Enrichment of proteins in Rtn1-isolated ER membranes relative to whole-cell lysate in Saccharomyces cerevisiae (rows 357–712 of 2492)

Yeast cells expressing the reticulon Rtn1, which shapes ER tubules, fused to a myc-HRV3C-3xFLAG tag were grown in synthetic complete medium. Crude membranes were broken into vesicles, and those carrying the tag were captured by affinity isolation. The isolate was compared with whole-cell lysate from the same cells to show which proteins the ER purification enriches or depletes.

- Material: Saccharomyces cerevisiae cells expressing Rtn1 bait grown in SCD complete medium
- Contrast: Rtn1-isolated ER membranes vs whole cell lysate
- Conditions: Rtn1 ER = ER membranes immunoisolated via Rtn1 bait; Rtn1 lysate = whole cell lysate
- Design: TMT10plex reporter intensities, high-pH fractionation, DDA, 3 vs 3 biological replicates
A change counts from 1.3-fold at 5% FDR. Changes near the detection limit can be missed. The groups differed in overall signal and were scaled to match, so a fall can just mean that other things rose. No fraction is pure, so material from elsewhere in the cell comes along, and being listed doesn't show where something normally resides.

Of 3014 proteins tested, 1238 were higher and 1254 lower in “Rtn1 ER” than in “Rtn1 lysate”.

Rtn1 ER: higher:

| symbol | protein id | protein name | fold |
| --- | --- | --- | --- |
| ARE1 | P25628 | Sterol O-acyltransferase 1 | 18-fold |
| ALG9 | P53868 | Alpha-1,2-mannosyltransferase ALG9 | 18-fold |
| TAT2 | P38967 | Tryptophan permease | 18-fold |
| PEX29 | Q03370 | Peroxisomal membrane protein PEX29 | 18-fold |
| BAP3 | P41815 | Valine amino-acid permease | 18-fold |
| EMC2 | P47133 | ER membrane protein complex subunit 2 | 18-fold |
| AVT5 | P38176 | Vacuolar amino acid transporter 5 | 18-fold |
| SFT1 | P43682 | Protein transport protein SFT1 | 18-fold |
| PEX17 | P40155 | Peroxisomal membrane protein PEX17 | 18-fold |
| YCR061W | P25639 | Uncharacterized membrane protein YCR061W | 18-fold |
| PTH2 | P34222 | Peptidyl-tRNA hydrolase 2 | 18-fold |
| CWH43 | P25618 | Protein CWH43 | 18-fold |
| ALG3 | P38179 | Dol-P-Man:Man(5)GlcNAc(2)-PP-Dol alpha-1,3-mannosyltransferase | 18-fold |
| KTR6 | P54070 | Mannosyltransferase KTR6 | 18-fold |
| FLC2 | P39719 | Flavin carrier protein 2 | 18-fold |
| ALG8 | P40351 | Dolichyl pyrophosphate Glc1Man9GlcNAc2 alpha-1,3-glucosyltransferase | 18-fold |
| KTR4 | P38131 | Probable mannosyltransferase KTR4 | 18-fold |
| IKS1 | P47042 | Probable serine/threonine-protein kinase IKS1 | 18-fold |
| DFM1 | Q12743 | DER1-like family member protein 1 | 18-fold |
| HOC1 | P47124 | Putative glycosyltransferase HOC1 | 18-fold |
| RBD2 | Q12270 | Rhomboid-type serine protease 2 | 17-fold |
| MNR2 | P35724 | Manganese resistance protein MNR2 | 17-fold |
| TLG2 | Q08144 | t-SNARE affecting a late Golgi compartment protein 2 | 17-fold |
| ATG40 | Q99325 | Autophagy-related protein 40 | 17-fold |
| VPH2 | P32341 | Vacuolar ATPase assembly integral membrane protein VPH2 | 17-fold |
| IFA38 | P38286 | Very-long-chain 3-oxoacyl-CoA reductase | 17-fold |
| FLC1 | Q08967 | Flavin carrier protein 1 | 17-fold |
| HXT7 | P39004 | High-affinity hexose transporter HXT7 | 17-fold |
| NSG2 | P53898 | Protein NSG2 | 17-fold |
| KTR7 | P40504 | Probable mannosyltransferase KTR7 | 17-fold |
| SSM4 | P40318 | ERAD-associated E3 ubiquitin-protein ligase DOA10 | 17-fold |
| CDC1 | P40986 | Cell division control protein 1 | 17-fold |
| TMN2 | Q04562 | Transmembrane 9 superfamily member 2 | 17-fold |
| FUI1 | P38196 | Uridine permease | 17-fold |
| GRX6 | Q12438 | Monothiol glutaredoxin-6 | 17-fold |
| LAM1 | P38851 | Membrane-anchored lipid-binding protein LAM1 | 17-fold |
| PFA5 | Q03289 | Palmitoyltransferase PFA5 | 17-fold |
| YIF1 | P53845 | Protein transport protein YIF1 | 17-fold |
| PTM1 | P32857 | Membrane protein PTM1 | 17-fold |
| GUP1 | P53154 | Membrane-bound O-acyltransferase GUP1 | 17-fold |
| YIP5 | P53108 | Protein YIP5 | 17-fold |
| YBL086C | P38177 | Uncharacterized protein YBL086C | 17-fold |
| SNL1 | P40548 | HSP70 co-chaperone SNL1 | 17-fold |
| YLR001C | Q07895 | FAS1 domain-containing protein YLR001C | 16-fold |
| CSF1 | Q12150 | Protein CSF1 | 16-fold |
| EMP46 | Q12396 | Protein EMP46 | 16-fold |
| PFA4 | Q12006 | Palmitoyltransferase PFA4 | 16-fold |
| YJL193W | P39542 | Uncharacterized transporter YJL193W | 16-fold |
| RER1 | P25560 | Protein RER1 | 16-fold |
| OCH1 | P31755 | Initiation-specific alpha-1,6-mannosyltransferase | 16-fold |
| CUE1 | P38428 | Coupling of ubiquitin conjugation to ER degradation protein 1 | 16-fold |
| TIP20 | P33891 | Protein transport protein TIP20 | 16-fold |
| CDC50 | P25656 | Phospholipid-transporting ATPase accessory subunit CDC50 | 16-fold |
| GYP8 | P43570 | GTPase-activating protein GYP8 | 16-fold |
| FRE8 | Q12209 | Probable ferric reductase transmembrane component 8 | 16-fold |
| MNN5 | P46982 | Alpha-1,2-mannosyltransferase MNN5 | 16-fold |
| GAP1 | P19145 | General amino-acid permease GAP1 | 16-fold |
| GPI16 | P38875 | GPI transamidase component GPI16 | 16-fold |
| MNN11 | P46985 | Probable alpha-1,6-mannosyltransferase MNN11 | 16-fold |
| KRE2 | P27809 | Glycolipid 2-alpha-mannosyltransferase | 16-fold |
| PGA2 | P53903 | Processing of GAS1 and ALP protein 2 | 16-fold |
| SPC3 | Q12133 | Signal peptidase complex subunit 3 | 16-fold |
| UBC6 | P33296 | Ubiquitin-conjugating enzyme E2 6 | 16-fold |
| IRC22 | P40006 | Increased recombination centers protein 22 | 16-fold |
| MNN1 | P39106 | Alpha-1,3-mannosyltransferase MNN1 | 16-fold |
| FEN2 | P25621 | Pantothenate transporter FEN2 | 16-fold |
| BPT1 | P14772 | Bile pigment transporter 1 | 16-fold |
| GRX7 | P38068 | Monothiol glutaredoxin-7 | 16-fold |
| ERO1 | Q03103 | Endoplasmic oxidoreductin-1 | 16-fold |
| DPL1 | Q05567 | Sphingosine-1-phosphate lyase | 15-fold |
| SYG1 | P40528 | Protein SYG1 | 15-fold |
| YOR097C | Q12274 | Uncharacterized protein YOR097C | 15-fold |
| RMD8 | P43620 | Sporulation protein RMD8 | 15-fold |
| ERV25 | P54837 | Endoplasmic reticulum vesicle protein 25 | 15-fold |
| VOA1 | P53262 | V0 assembly protein 1 | 15-fold |
| EMC3 | P36039 | ER membrane protein complex subunit 3 | 15-fold |
| KTR1 | P27810 | Alpha-1,2 mannosyltransferase KTR1 | 15-fold |
| PEX13 | P80667 | Peroxisomal membrane protein PEX13 | 15-fold |
| PMT4 | P46971 | Dolichyl-phosphate-mannose--protein mannosyltransferase 4 | 15-fold |
| CHS3 | P29465 | Chitin synthase 3 | 15-fold |
| VHC1 | P38329 | Vacuolar cation-chloride cotransporter 1 | 15-fold |
| DNF1 | P32660 | Phospholipid-transporting ATPase DNF1 | 15-fold |
| YVC1 | Q12324 | Calcium channel YVC1 | 15-fold |
| TSC10 | P38342 | 3-ketodihydrosphingosine reductase TSC10 | 15-fold |
| SAC1 | P32368 | Phosphatidylinositol-3-phosphatase SAC1 | 15-fold |
| ECM3 | Q99252 | Protein ECM3 | 15-fold |
| DPP1 | Q05521 | Diacylglycerol pyrophosphate phosphatase 1 | 15-fold |
| SPT23 | P35210 | Protein SPT23 | 15-fold |
| BUD9 | P53226 | Bud site selection protein 9 | 15-fold |
| AKR1 | P39010 | Palmitoyltransferase AKR1 | 15-fold |
| NVJ1 | P38881 | Nucleus-vacuole junction protein 1 | 15-fold |
| ECM7 | Q06200 | Protein ECM7 | 15-fold |
| ERG5 | P54781 | C-22 sterol desaturase ERG5 | 15-fold |
| SHE10 | P53075 | Outer spore wall assembly protein SHE10 | 14-fold |
| MNN2 | P38069 | Alpha-1,2-mannosyltransferase MNN2 | 14-fold |
| SEC22 | P22214 | Protein transport protein SEC22 | 14-fold |
| DIP5 | P53388 | Dicarboxylic amino acid permease | 14-fold |
| CCC2 | P38995 | Copper-transporting ATPase | 14-fold |
| GDA1 | P32621 | Guanosine-diphosphatase | 14-fold |
| ERP1 | Q05359 | Protein ERP1 | 14-fold |
| ERG11 | P10614 | Lanosterol 14-alpha demethylase CYP51 | 14-fold |
| ERG28 | P40030 | Ergosterol biosynthetic protein 28 | 14-fold |
| ELO3 | P40319 | Fatty acid elongase 3 | 14-fold |
| IZH2 | Q12442 | ADIPOR-like receptor IZH2 | 14-fold |
| GNP1 | P48813 | High-affinity glutamine permease | 14-fold |
| ATO3 | Q12359 | Ammonia transport outward protein 3 | 14-fold |
| YCF1 | P39109 | Metal resistance protein YCF1 | 14-fold |
| DSC3 | Q12015 | DSC E3 ubiquitin ligase complex subunit 3 | 14-fold |
| FKS1 | P38631 | 1,3-beta-glucan synthase component FKS1 | 14-fold |
| TPO3 | Q06451 | Polyamine transporter 3 | 14-fold |
| ICE2 | P40499 | Protein ICE2 | 14-fold |
| BAP2 | P38084 | Leu/Val/Ile amino-acid permease | 14-fold |
| PEX14 | P53112 | Peroxisomal membrane protein PEX14 | 14-fold |
| DSL1 | P53847 | Protein transport protein DSL1 | 14-fold |
| GMH1 | P36125 | Protein GMH1 | 14-fold |
| YPR114W | Q06107 | Uncharacterized TLC domain-containing protein YPR114W | 14-fold |
| CHS2 | P14180 | Chitin synthase 2 | 14-fold |
| ALG6 | Q12001 | Dolichyl pyrophosphate Man9GlcNAc2 alpha-1,3-glucosyltransferase | 14-fold |
| COY1 | P34237 | Protein CASP | 14-fold |
| MTC4 | P38335 | Maintenance of telomere capping protein 4 | 14-fold |
| PEX25 | Q02969 | Peroxisomal membrane protein PEX25 | 14-fold |
| EOS1 | P53938 | N-glycosylation protein EOS1 | 14-fold |
| EMP70 | P32802 | Transmembrane 9 superfamily member 1 | 14-fold |
| AVT1 | P47082 | Vacuolar amino acid transporter 1 | 14-fold |
| DRS2 | P39524 | Phospholipid-transporting ATPase DRS2 | 14-fold |
| LYP1 | P32487 | Lysine-specific permease | 14-fold |
| SED4 | P25365 | Putative guanine nucleotide-exchange factor SED4 | 14-fold |
| KTR3 | P38130 | Probable mannosyltransferase KTR3 | 14-fold |
| KHA1 | P40309 | K(+)/H(+) antiporter 1 | 14-fold |
| SLN1 | P39928 | Osmosensing histidine protein kinase SLN1 | 14-fold |
| DCR2 | Q05924 | Phosphatase DCR2 | 14-fold |
| ERG1 | P32476 | Squalene epoxidase ERG1 | 14-fold |
| NPP1 | P25353 | Ectonucleotide pyrophosphatase/phosphodiesterase 1 | 14-fold |
| YBR126W-A | Q8TGU7 | Uncharacterized protein YBR126W-A | 14-fold |
| PNS1 | Q12412 | Protein PNS1 | 14-fold |
| OPY2 | Q06810 | Protein OPY2 | 14-fold |
| PHO91 | P27514 | Low-affinity phosphate transporter PHO91 | 14-fold |
| CBR1 | P38626 | NADH-cytochrome b5 reductase 1 | 14-fold |
| YGR026W | P53217 | Uncharacterized membrane protein YGR026W | 14-fold |
| MNN4 | P36044 | Mannosyltransferase regulator 4 | 13-fold |
| HFL1 | P36142 | Vacuole membrane protein HFL1 | 13-fold |
| DNF2 | Q12675 | Phospholipid-transporting ATPase DNF2 | 13-fold |
| SLP1 | Q12232 | Uncharacterized protein SLP1 | 13-fold |
| FPS1 | P23900 | Glycerol uptake/efflux facilitator protein | 13-fold |
| ALG1 | P16661 | Chitobiosyldiphosphodolichol beta-mannosyltransferase | 13-fold |
| ANP1 | P32629 | Mannan polymerase II complex ANP1 subunit | 13-fold |
| KRE6 | P32486 | Beta-glucan synthesis-associated protein KRE6 | 13-fold |
| DGA1 | Q08650 | Diacylglycerol O-acyltransferase 1 | 13-fold |
| USA1 | Q03714 | U1 SNP1-associating protein 1 | 13-fold |
| MNN10 | P50108 | Probable alpha-1,6-mannosyltransferase MNN10 | 13-fold |
| HIP1 | P06775 | Histidine permease | 13-fold |
| SSO2 | P39926 | Protein SSO2 | 13-fold |
| PMR1 | P13586 | Calcium-transporting ATPase 1 | 13-fold |
| RPL18A | P0CX49 | Large ribosomal subunit protein eL18A | 13-fold |
| IRE1 | P32361 | Serine/threonine-protein kinase/endoribonuclease IRE1 | 13-fold |
| ERP4 | Q12450 | Protein ERP4 | 13-fold |
| COT1 | P32798 | Vacuolar zinc transporter COT1 | 13-fold |
| RNQ1 | P25367 | [PIN+] prion protein RNQ1 | 13-fold |
| STB6 | P36085 | Protein STB6 | 13-fold |
| YBT1 | P32386 | ATP-dependent bile acid permease | 13-fold |
| CPR4 | P25334 | Peptidyl-prolyl cis-trans isomerase CPR4 | 13-fold |
| LRO1 | P40345 | Phospholipid:diacylglycerol acyltransferase | 13-fold |
| ENB1 | Q08299 | Siderophore iron transporter ENB1 | 13-fold |
| FAR3 | P46671 | Factor arrest protein 3 | 13-fold |
| GOS1 | P38736 | Golgi SNAP receptor complex member 1 | 13-fold |
| PHO87 | P25360 | Inorganic phosphate transporter PHO87 | 13-fold |
| DNF3 | Q12674 | Probable phospholipid-transporting ATPase DNF3 | 13-fold |
| SKN1 | P33336 | Beta-glucan synthesis-associated protein SKN1 | 13-fold |
| STV1 | P37296 | V-type proton ATPase subunit a, Golgi isoform | 13-fold |
| LAM6 | Q08001 | Membrane-anchored lipid-binding protein LAM6 | 13-fold |
| POM152 | P39685 | Nucleoporin POM152 | 13-fold |
| TRE2 | Q08693 | Putative zinc metalloprotease TRE2 | 13-fold |
| YLR173W | Q06247 | Putative uncharacterized protein YLR173W | 13-fold |
| ERG9 | P29704 | Squalene synthase ERG9 | 13-fold |
| YKL063C | P35725 | Uncharacterized protein YKL063C | 13-fold |
| RPL19A | P0CX82 | Large ribosomal subunit protein eL19A | 13-fold |
| VAN1 | P23642 | Mannan polymerase I complex VAN1 subunit | 13-fold |
| TNA1 | P53322 | High-affinity nicotinic acid transporter | 13-fold |

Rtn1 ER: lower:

| gene | accession | protein | fold |
| --- | --- | --- | --- |
| CUE5 | Q08412 | Ubiquitin-binding protein CUE5 | 6.2-fold |
| RPS7A | P26786 | Small ribosomal subunit protein eS7A | 6.2-fold |
| CLC1 | P17891 | Clathrin light chain | 6.2-fold |
| ESS1 | P22696 | Peptidyl-prolyl cis-trans isomerase ESS1 | 6.1-fold |
| FCY1 | Q12178 | Cytosine deaminase | 6.1-fold |
| MET13 | P53128 | Methylenetetrahydrofolate reductase 2 | 6.1-fold |
| YML079W | Q03629 | Uncharacterized protein YML079W | 6.1-fold |
| RSM19 | P53733 | Small ribosomal subunit protein uS19m | 6-fold |
| SEC53 | P07283 | Phosphomannomutase | 6-fold |
| ASN2 | P49090 | Asparagine synthetase [glutamine-hydrolyzing] 2 | 6-fold |
| YRA2 | P36036 | RNA annealing protein YRA2 | 6-fold |
| RRP9 | Q06506 | Ribosomal RNA-processing protein 9 | 6-fold |
| PPT1 | P53043 | Serine/threonine-protein phosphatase T | 5.9-fold |
| EMI2 | Q04409 | Putative glucokinase-2 | 5.9-fold |
| RPB8 | P20436 | DNA-directed RNA polymerases I, II, and III subunit RPABC3 | 5.9-fold |
| PWP1 | P21304 | Periodic tryptophan protein 1 | 5.9-fold |
| LSP1 | Q12230 | Sphingolipid long chain base-responsive protein LSP1 | 5.9-fold |
| MGE1 | P38523 | GrpE protein homolog, mitochondrial | 5.8-fold |
| IMD3 | P50095 | Inosine-5'-monophosphate dehydrogenase 3 | 5.8-fold |
| ADE1 | P27616 | Phosphoribosylaminoimidazole-succinocarboxamide synthase | 5.8-fold |
| SAH1 | P39954 | Adenosylhomocysteinase | 5.8-fold |
| RPL6B | P05739 | Large ribosomal subunit protein eL6B | 5.8-fold |
| RPS7B | P48164 | Small ribosomal subunit protein eS7B | 5.7-fold |
| SUC2 | P00724 | Invertase 2 | 5.7-fold |
| RPC10 | P40422 | DNA-directed RNA polymerases I, II, and III subunit RPABC4 | 5.7-fold |
| INH1 | P01097 | F(1)-ATPase inhibitor IF(1), mitochondrial | 5.7-fold |
| NCL1 | P38205 | Multisite-specific tRNA:(cytosine-C(5))-methyltransferase | 5.6-fold |
| NAB2 | P32505 | Nuclear polyadenylated RNA-binding protein NAB2 | 5.6-fold |
| VAS1 | P07806 | Valine--tRNA ligase, mitochondrial | 5.6-fold |
| UTP18 | P40362 | U3 small nucleolar RNA-associated protein 18 | 5.6-fold |
| DAK1 | P54838 | Dihydroxyacetone kinase 1 | 5.6-fold |
| PSA1 | P41940 | Mannose-1-phosphate guanyltransferase | 5.6-fold |
| COF1 | Q03048 | Cofilin | 5.6-fold |
| TRM82 | Q03774 | tRNA (guanine-N(7)-)-methyltransferase non-catalytic subunit TRM82 | 5.6-fold |
| SCD6 | P45978 | Protein SCD6 | 5.5-fold |
| FRS1 | P15624 | Phenylalanine--tRNA ligase beta subunit | 5.5-fold |
| GDH1 | P07262 | NADP-specific glutamate dehydrogenase 1 | 5.5-fold |
| UTP9 | P38882 | U3 small nucleolar RNA-associated protein 9 | 5.4-fold |
| YDR341C | Q05506 | Arginine--tRNA ligase, cytoplasmic | 5.4-fold |
| DUT1 | P33317 | Deoxyuridine 5'-triphosphate nucleotidohydrolase | 5.3-fold |
| RPS27A | P35997 | Small ribosomal subunit protein eS27A | 5.3-fold |
| EGD2 | P38879 | Nascent polypeptide-associated complex subunit alpha | 5.3-fold |
| TMC1 | Q08422 | AN1-type zinc finger protein TMC1 | 5.3-fold |
| LAP2 | Q10740 | Leucine aminopeptidase 2 | 5.3-fold |
| CNS1 | P33313 | Hsp70/Hsp90 co-chaperone CNS1 | 5.3-fold |
| SVF1 | Q05515 | Ceramide-binding protein SVF1 | 5.3-fold |
| YAP1 | P19880 | AP-1-like transcription factor YAP1 | 5.3-fold |
| ADE12 | P80210 | Adenylosuccinate synthetase | 5.3-fold |
| ALT1 | P52893 | Alanine aminotransferase, mitochondrial | 5.3-fold |
| SSE1 | P32589 | Heat shock protein homolog SSE1 | 5.3-fold |
| LYS9 | P38999 | Saccharopine dehydrogenase [NADP(+), L-glutamate-forming] | 5.2-fold |
| STB3 | Q12427 | Protein STB3 | 5.2-fold |
| CDC19 | P00549 | Pyruvate kinase 1 | 5.2-fold |
| WRS1 | Q12109 | Tryptophan--tRNA ligase, cytoplasmic | 5.2-fold |
| CIT1 | P00890 | Citrate synthase, mitochondrial | 5.2-fold |
| UTP4 | Q06679 | U3 small nucleolar RNA-associated protein 4 | 5.2-fold |
| FSH1 | P38777 | Family of serine hydrolases 1 | 5.2-fold |
| ARC1 | P46672 | tRNA-aminoacylation cofactor ARC1 | 5.2-fold |
| ACO1 | P19414 | Aconitate hydratase, mitochondrial | 5.2-fold |
| OPI10 | Q08202 | Protein OPI10 | 5.1-fold |
| LSC2 | P53312 | Succinate--CoA ligase [ADP-forming] subunit beta, mitochondrial | 5.1-fold |
| HSP60 | P19882 | Heat shock protein 60, mitochondrial | 5.1-fold |
| AIP1 | P46680 | Actin-interacting protein 1 | 5.1-fold |
| IMG2 | P25642 | Large ribosomal subunit protein mL49 | 5.1-fold |
| MDH2 | P22133 | Malate dehydrogenase, cytoplasmic | 5.1-fold |
| TAE1 | P38340 | Alpha N-terminal protein methyltransferase 1 | 5.1-fold |
| YJL068C | P40363 | S-formylglutathione hydrolase | 5.1-fold |
| ERG13 | P54839 | Hydroxymethylglutaryl-CoA synthase | 5.1-fold |
| GCV3 | P39726 | Glycine cleavage system H protein, mitochondrial | 5.1-fold |
| YCR090C | P25654 | UPF0587 protein YCR090C | 5-fold |
| ADE6 | P38972 | Phosphoribosylformylglycinamidine synthase | 5-fold |
| HPA3 | P39979 | D-amino-acid N-acetyltransferase HPA3 | 5-fold |
| ELP2 | P42935 | Elongator complex protein 2 | 5-fold |
| SGN1 | P40561 | RNA-binding protein SGN1 | 5-fold |
| ETR1 | P38071 | Enoyl-[acyl-carrier-protein] reductase, mitochondrial | 5-fold |
| RPN9 | Q04062 | 26S proteasome regulatory subunit RPN9 | 5-fold |
| ADE17 | P38009 | Bifunctional purine biosynthesis protein ADE17 | 4.9-fold |
| LPD1 | P09624 | Dihydrolipoyl dehydrogenase, mitochondrial | 4.9-fold |
| HHO1 | P53551 | Histone H1 | 4.9-fold |
| HIS6 | P40545 | 1-(5-phosphoribosyl)-5-[(5-phosphoribosylamino)methylideneamino] imidazole-4-carboxamide isomerase | 4.9-fold |
| KRS1 | P15180 | Lysine--tRNA ligase, cytoplasmic | 4.9-fold |
| COQ5 | P49017 | 2-methoxy-6-polyprenyl-1,4-benzoquinol methylase, mitochondrial | 4.9-fold |
| NTF2 | P33331 | Nuclear transport factor 2 | 4.9-fold |
| PRE7 | P23724 | Proteasome subunit beta type-6 | 4.8-fold |
| GUK1 | P15454 | Guanylate kinase | 4.8-fold |
| OTU2 | P38747 | OTU domain-containing protein 2 | 4.8-fold |
| CKA1 | P15790 | Casein kinase II subunit alpha | 4.8-fold |
| ARG3 | P05150 | Ornithine carbamoyltransferase | 4.8-fold |
| MRT4 | P33201 | Ribosome assembly factor MRT4 | 4.8-fold |
| YLR179C | Q06252 | Uncharacterized protein YLR179C | 4.8-fold |
| PRD1 | P25375 | Saccharolysin | 4.8-fold |
| PAB1 | P04147 | Polyadenylate-binding protein, cytoplasmic and nuclear | 4.8-fold |
| YJR142W | P47173 | Uncharacterized protein YJR142W | 4.8-fold |
| ILS1 | P09436 | Isoleucine--tRNA ligase, cytoplasmic | 4.8-fold |
| PAN5 | P38787 | 2-dehydropantoate 2-reductase | 4.7-fold |
| MRI1 | Q06489 | Methylthioribose-1-phosphate isomerase | 4.7-fold |
| YNL247W | P53852 | Cysteine--tRNA ligase | 4.7-fold |
| MIG1 | P27705 | Regulatory protein MIG1 | 4.7-fold |
| SPE3 | Q12074 | Spermidine synthase SPE3 | 4.7-fold |
| FUR1 | P18562 | Uracil phosphoribosyltransferase | 4.7-fold |
| SSE2 | P32590 | Heat shock protein homolog SSE2 | 4.7-fold |
| HTS1 | P07263 | Histidine--tRNA ligase, mitochondrial | 4.7-fold |
| DRE2 | P36152 | Fe-S cluster assembly protein DRE2 | 4.7-fold |
| LIA1 | P47120 | Deoxyhypusine hydroxylase | 4.7-fold |
| CDC60 | P26637 | Leucine--tRNA ligase, cytoplasmic | 4.7-fold |
| SFA1 | P32771 | S-(hydroxymethyl)glutathione dehydrogenase | 4.7-fold |
| ATP15 | P21306 | ATP synthase subunit epsilon, mitochondrial | 4.6-fold |
| ALD5 | P40047 | Aldehyde dehydrogenase 5, mitochondrial | 4.6-fold |
| SUI1 | P32911 | Eukaryotic translation initiation factor eIF-1 | 4.6-fold |
| RRP4 | P38792 | Exosome complex component RRP4 | 4.6-fold |
| HRB1 | P38922 | Serine/arginine (SR)-type shuttling mRNA binding protein HRB1 | 4.6-fold |
| CDC31 | P06704 | Cell division control protein 31 | 4.6-fold |
| SER1 | P33330 | Phosphoserine aminotransferase | 4.6-fold |
| TOA1 | P32773 | Transcription initiation factor IIA large subunit | 4.6-fold |
| SLK19 | Q08581 | Kinetochore protein SLK19 | 4.6-fold |
| GCD14 | P46959 | tRNA (adenine(58)-N(1))-methyltransferase catalytic subunit TRM61 | 4.6-fold |
| BUD13 | P46947 | Pre-mRNA-splicing factor CWC26 | 4.6-fold |
| ISN1 | Q99312 | IMP-specific 5'-nucleotidase 1 | 4.5-fold |
| PRP19 | P32523 | Pre-mRNA-processing factor 19 | 4.5-fold |
| MUD2 | P36084 | Splicing factor MUD2 | 4.5-fold |
| UBP6 | P43593 | Ubiquitin carboxyl-terminal hydrolase 6 | 4.5-fold |
| SAS10 | Q12136 | Something about silencing protein 10 | 4.5-fold |
| RAP1 | P11938 | DNA-binding protein RAP1 | 4.5-fold |
| HSP31 | Q04432 | Glutathione-independent glyoxalase HSP31 | 4.5-fold |
| YGR283C | P53336 | Putative methyltransferase YGR283C | 4.5-fold |
| UTP13 | Q05946 | U3 small nucleolar RNA-associated protein 13 | 4.5-fold |
| DRN1 | P53255 | CWF19-like protein DRN1 | 4.5-fold |
| DEF1 | P35732 | RNA polymerase II degradation factor 1 | 4.5-fold |
| UBA1 | P22515 | Ubiquitin-activating enzyme E1 1 | 4.5-fold |
| ALD4 | P46367 | Potassium-activated aldehyde dehydrogenase, mitochondrial | 4.5-fold |
| NCB2 | Q92317 | Negative cofactor 2 complex subunit beta | 4.5-fold |
| IAH1 | P41734 | Isoamyl acetate-hydrolyzing esterase | 4.4-fold |
| PUT2 | P07275 | Delta-1-pyrroline-5-carboxylate dehydrogenase, mitochondrial | 4.4-fold |
| YRA1 | Q12159 | RNA annealing protein YRA1 | 4.4-fold |
| ERB1 | Q04660 | Ribosome biogenesis protein ERB1 | 4.4-fold |
| MAP1 | Q01662 | Methionine aminopeptidase 1 | 4.4-fold |
| GRE2 | Q12068 | NADPH-dependent methylglyoxal reductase GRE2 | 4.4-fold |
| RPC17 | P47076 | DNA-directed RNA polymerase III subunit RPC9 | 4.4-fold |
| UTP25 | P40498 | U3 small nucleolar RNA-associated protein 25 | 4.4-fold |
| VMA4 | P22203 | V-type proton ATPase subunit E | 4.4-fold |
| APA1 | P16550 | Protein APA1 | 4.4-fold |
| RPS10B | P46784 | Small ribosomal subunit protein eS10B | 4.4-fold |
| PYP1 | P53981 | Polyol phosphate phosphatase PYP1 | 4.4-fold |
| BNI5 | P53890 | Bud neck protein 5 | 4.4-fold |
| TFG1 | P41895 | Transcription initiation factor IIF subunit alpha | 4.4-fold |
| PRE3 | P38624 | Proteasome subunit beta type-1 | 4.4-fold |
| NSR1 | P27476 | Nuclear localization sequence-binding protein | 4.4-fold |
| ASP1 | P38986 | L-asparaginase 1 | 4.4-fold |
| CTT1 | P06115 | Catalase T | 4.3-fold |
| RPS19A | P07280 | Small ribosomal subunit protein eS19A | 4.3-fold |
| DAD3 | P69850 | DASH complex subunit DAD3 | 4.3-fold |
| CPR3 | P25719 | Peptidyl-prolyl cis-trans isomerase C, mitochondrial | 4.3-fold |
| KGD1 | P20967 | 2-oxoglutarate dehydrogenase, mitochondrial | 4.3-fold |
| HYP2 | P23301 | Eukaryotic translation initiation factor 5A-1 | 4.3-fold |
| RPL6A | Q02326 | Large ribosomal subunit protein eL6A | 4.3-fold |
| BMH1 | P29311 | Protein BMH1 | 4.3-fold |
| SQT1 | P35184 | Ribosome assembly protein SQT1 | 4.3-fold |
| POB3 | Q04636 | FACT complex subunit POB3 | 4.3-fold |
| CIC1 | P38779 | Proteasome-interacting protein CIC1 | 4.3-fold |
| ARG8 | P18544 | Acetylornithine aminotransferase, mitochondrial | 4.2-fold |
| YBR053C | P38235 | Uncharacterized protein YBR053C | 4.2-fold |
| NOP15 | P53927 | Ribosome biogenesis protein 15 | 4.2-fold |
| LYS2 | P07702 | L-2-aminoadipate reductase | 4.2-fold |
| CAF16 | P43569 | CCR4-associated factor 16 | 4.2-fold |
| YHR020W | P38708 | Putative proline--tRNA ligase YHR020W | 4.2-fold |
| TDA10 | P42938 | Probable ATP-dependent kinase TDA10 | 4.2-fold |
| TUM1 | Q08686 | Thiosulfate sulfurtransferase TUM1 | 4.2-fold |
| HXK2 | P04807 | Hexokinase-2 | 4.2-fold |
| DSD1 | P53095 | D-serine dehydratase | 4.2-fold |
| IDI1 | P15496 | Isopentenyl-diphosphate delta-isomerase | 4.2-fold |
| CIR1 | P42940 | Probable electron transfer flavoprotein subunit beta | 4.2-fold |
| GCV2 | P49095 | Glycine dehydrogenase (decarboxylating), mitochondrial | 4.2-fold |
| YKE2 | P52553 | Prefoldin subunit 6 | 4.2-fold |
| TRM8 | Q12009 | tRNA (guanine-N(7)-)-methyltransferase | 4.2-fold |
| CRN1 | Q06440 | Coronin-like protein | 4.2-fold |
| ADE3 | P07245 | C-1-tetrahydrofolate synthase, cytoplasmic | 4.2-fold |
| HAT2 | P39984 | Histone acetyltransferase type B subunit 2 | 4.2-fold |
| TIF6 | Q12522 | Eukaryotic translation initiation factor 6 | 4.2-fold |